Arabidopsis thaliana RKL1 (Probable inactive receptor kinase At1g48480) [Q9LP77]

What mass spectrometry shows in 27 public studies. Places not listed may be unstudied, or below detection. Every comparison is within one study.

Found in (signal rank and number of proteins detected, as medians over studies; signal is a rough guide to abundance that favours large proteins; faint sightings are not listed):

* seedling [rank 2100 of 5000 (9 studies, middle half 1800 to 2600)]
* leaf epidermis (Arabidopsis thaliana with Fusarium graminearum) [rank 1800 of 3600 (1 study)]
* leaf epidermis [rank 1900 of 3700 (1 study)]
* leaf [rank 2000 of 3800 (2 studies, 1800 to 2300)]
* shoot [rank 2300 of 4400 (5 studies, 1600 to 3600)]
* whole plant [rank 2800 of 6300 (3 studies, 2200 to 3200)]
* root [rank 4600 of 7600 (3 studies, 3000 to 4600)]

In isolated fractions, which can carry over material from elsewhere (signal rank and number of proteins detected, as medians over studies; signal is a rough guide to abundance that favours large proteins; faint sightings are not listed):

* cultured cells, clathrin-coated vesicles [rank 260 of 3400 (1 study)]
* root, plasma membrane [rank 300 of 4800 (1 study)]
* inflorescence, nuclei-enriched extract [rank 480 of 3200 (1 study)]

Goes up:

* nitrogen starvation vs control with nitrogen, in Arabidopsis thaliana Col-0 plants: 2-fold (n=4)

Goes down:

* gun1-101 clpc1 double mutant (20 days) vs wild type (11 days), in seedlings of Arabidopsis thaliana Col-0: 3.1-fold (n=3)
* 150 mM NaCl for 2 days vs untreated, in Col-0, in seedlings of Arabidopsis thaliana Col-0: 3.3-fold (n=3)

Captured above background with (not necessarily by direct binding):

* CASP1-TurboID vs cytosolic TurboID, in streptavidin pull-downs from roots of Arabidopsis thaliana seedlings fed biotin: quantified only in CASP1-TurboID (n=3)
* TurboID-YFP-LTI6b pull-down vs untagged rhm1-1 background, in streptavidin pull-downs from biotin-treated rhm1-1 mutant seedlings expressing TurboID-YFP-LTI6b vs streptavidin pull-downs from biotin-treated rhm1-1 mutant seedlings without TurboID construct: 8.9-fold (n=3)